Arabidopsis thaliana PAP13 (Probable plastid-lipid-associated protein 13, chloroplastic) [Q8S9M1]

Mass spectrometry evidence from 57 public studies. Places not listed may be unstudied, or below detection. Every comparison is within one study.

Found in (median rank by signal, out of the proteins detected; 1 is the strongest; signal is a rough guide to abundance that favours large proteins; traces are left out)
  seed	no. 530 of 7800 (1 study)
  shoot	no. 570 of 4400 (5 studies, 310 to 920)
  dry seed	no. 470 of 2800 (1 study)
  rosette	no. 540 of 3100 (4 studies, 490 to 810)
  whole plant	no. 830 of 4600 (5 studies, 340 to 1200)
  leaf	no. 660 of 2600 (14 studies, middle half 510 to 780)
  seedling (Arabidopsis thaliana with Actinacidiphila cocklensis)	no. 710 of 2400 (1 study)
  seedling (Arabidopsis thaliana with Actinacidiphila bryophytorum)	no. 720 of 2400 (1 study)
  seedling	no. 1000 of 4200 (18 studies, middle half 720 to 1200)
  leaf epidermis (Arabidopsis thaliana with Fusarium graminearum)	no. 1200 of 3600 (1 study)
  cell suspension culture	no. 1400 of 4800 (1 study)
  leaf epidermis	no. 2000 of 3700 (1 study)
  root	no. 2900 of 7100 (2 studies, 2800 to 3000)

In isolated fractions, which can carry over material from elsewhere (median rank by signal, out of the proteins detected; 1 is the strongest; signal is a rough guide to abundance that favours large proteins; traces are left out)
  shoot, thylakoids	no. 160 of 2600 (1 study)
  leaf, thylakoid membranes	no. 210 of 1100 (3 studies, 190 to 370)
  leaf, ammonium sulfate fraction	no. 290 of 1300 (1 study)
  chloroplasts	no. 500 of 3700 (1 study)
  seed, polysomes	no. 670 of 5300 (1 study)
  seed, monosomes	no. 1000 of 6300 (1 study)

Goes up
  whole seedlings of Arabidopsis thaliana Col-0 grown 3 days in the dark | 24 h white light vs 0 h (etiolated) | 2.1x (n=3)
  whole seedlings of Arabidopsis thaliana Col-0 grown 3 days in the dark | 48 h white light vs 0 h (etiolated) | 3x (n=3)
  whole seedlings of Arabidopsis thaliana Col-0 grown 3 days in the dark | 72 h white light vs 0 h (etiolated) | 2.7x (n=3)
  whole seedlings of Arabidopsis thaliana Col-0 grown 3 days in the dark | 96 h white light vs 0 h (etiolated) | 2.6x (n=3)
  8-day-old dark-grown seedlings of Arabidopsis thaliana | lon1-1 mutant vs wild type Col-0 | 1.6x (n=3)
  Arabidopsis thaliana cell suspension cultures | light-grown vs dark-grown | 2.2x (n=4)

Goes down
  seeds of Arabidopsis thaliana accession Col-0 | imbibed (48 h) vs freshly harvested seeds, polysomal fraction | 7.2x (n=3)
  seedlings of Arabidopsis thaliana Col-0 | 150 mM NaCl for 2 days vs untreated, in Col-0 | 1.8x (n=3)
  6-day-old Arabidopsis thaliana Col-0 seedlings | lincomycin vs untreated, in Col-0 | 7.4x (n=3)
  6-day-old Arabidopsis thaliana gun1-102 mutant seedlings | lincomycin vs untreated, in gun1-102 mutant | 4.6x (n=3)

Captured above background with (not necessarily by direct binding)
  anti-GFP pull-downs from three-week-old Arabidopsis thaliana plants | SWP73B-YFP pull-down vs YFP-only control | 2.3x (n=6)